# Soleus muscle proteome of mice under 3 g hypergravity compared with 1 g

Adult male C57BL/6J mice were kept at 3 g by continuous centrifugation, and their soleus muscles were compared with those of mice kept at 1 g. Increased gravitational load raises the mechanical demand on antigravity muscles such as the soleus. The soleus can respond by remodelling its contractile apparatus and shifting between fast and slow fibre types. Proteins were quantified by label-free LC-MS/MS.

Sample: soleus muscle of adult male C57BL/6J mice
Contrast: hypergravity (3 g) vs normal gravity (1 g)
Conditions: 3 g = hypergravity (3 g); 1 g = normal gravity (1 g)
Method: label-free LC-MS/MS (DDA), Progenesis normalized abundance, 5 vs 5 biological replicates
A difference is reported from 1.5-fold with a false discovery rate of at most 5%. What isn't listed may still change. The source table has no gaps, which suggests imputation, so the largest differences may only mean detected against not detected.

Of 770 proteins tested, 30 were higher and 14 lower in “3 g” than in “1 g”.

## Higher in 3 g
Myosin light chain 4 (Myl4): 3.9×, 5/5 agree; Leukocyte elastase inhibitor A (Serpinb1a): 3.7×, 5/5 agree; Ubiquitin carboxyl-terminal hydrolase isozyme L1 (Uchl1): 2.6×, 5/5 agree; Cysteine and glycine-rich protein 3 (Csrp3): 2.5×, 5/5 agree; Elongation factor 1-alpha 1 (Eef1a1): 2.2×, 5/5 agree; Nebulin-related-anchoring protein (Nrap): 2.1×, 5/5 agree; Major vault protein (Mvp): 2.1×, 5/5 agree; Heat shock 70 kDa protein 1B (Hspa1b): 2×, 5/5 agree; Musculoskeletal embryonic nuclear protein 1 (Mustn1): 2×, 5/5 agree; Myosin light chain 6B (Myl6b): 1.9×, 5/5 agree; Protein unc-45 homolog B (Unc45b): 1.9×, 4/5 agree; Small ribosomal subunit protein uS13 (Rps18): 1.8×, 4/5 agree; Actin-binding LIM protein 1 (Ablim1): 1.8×, 5/5 agree; Protein SEC13 homolog (Sec13): 1.7×, 5/5 agree; Heat shock protein beta-1 (Hspb1): 1.7×, 5/5 agree; BAG family molecular chaperone regulator 3 (Bag3): 1.7×, 5/5 agree; Small ribosomal subunit protein eS1 (Rps3a): 1.6×, 5/5 agree; Tubulin beta-5 chain (Tubb5): 1.6×, 5/5 agree; Spectrin beta chain, erythrocytic (Sptb): 1.6×, 5/5 agree.
Heat shock protein HSP 90-alpha (Hsp90aa1): 1.6×, 5/5 agree; Kelch-like protein 40 (Klhl40): 1.6×, 5/5 agree; Xin actin-binding repeat-containing protein 1 (Xirp1): 1.6×, 5/5 agree; Alpha-crystallin B chain (Cryab): 1.6×, 5/5 agree; DnaJ homolog subfamily A member 4 (Dnaja4): 1.6×, 5/5 agree; Periostin (Postn): 1.5×, 5/5 agree; Myocilin (Myoc): 1.5×, 5/5 agree; T-complex protein 1 subunit zeta (Cct6a): 1.5×, 5/5 agree; Heat shock protein 105 kDa (Hsph1): 1.5×, 5/5 agree; Endoplasmin (Hsp90b1): 1.5×, 5/5 agree; Cartilage oligomeric matrix protein (Comp): 1.5×, 5/5 agree.

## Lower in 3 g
Alpha-actinin-3 (Actn3): 4.2×, 5/5 agree; Parvalbumin alpha (Pvalb): 2.9×, 5/5 agree; Fructose-1,6-bisphosphatase isozyme 2 (Fbp2): 2.4×, 5/5 agree; PDZ and LIM domain protein 7 (Pdlim7): 2.4×, 5/5 agree; Glycerol-3-phosphate dehydrogenase [NAD(+)], cytoplasmic (Gpd1): 2.3×, 5/5 agree; Glycogen phosphorylase, muscle form (Pygm): 1.9×, 5/5 agree; 5-oxoprolinase (Oplah): 1.8×, 5/5 agree; Myosin-4 (Myh4): 1.8×, 5/5 agree; Aldehyde dehydrogenase 1A1 (Aldh1a1): 1.8×, 5/5 agree; [Pyruvate dehydrogenase [acetyl-transferring]]-phosphatase 1, mitochondrial (Pdp1): 1.7×, 5/5 agree; AMP deaminase 1 (Ampd1): 1.6×, 5/5 agree; Myosin-binding protein C, fast-type (Mybpc2): 1.6×, 5/5 agree; Phosphoglucomutase-1 (Pgm1): 1.6×, 5/5 agree; Quinone oxidoreductase (Cryz): 1.5×, 5/5 agree.

Several fast-fibre proteins are lower under hypergravity, including alpha-actinin-3, parvalbumin, Myh4 and fast myosin-binding protein C, which fits a shift toward slower fibres. Stress chaperones (Hspa1b, Hspb1, Cryab, Bag3) and sarcomere-remodelling proteins (Csrp3, Xirp1, Nrap, Myl4) are higher. Part of the fast-fibre difference could also come from variable inclusion of neighbouring fast muscle during dissection.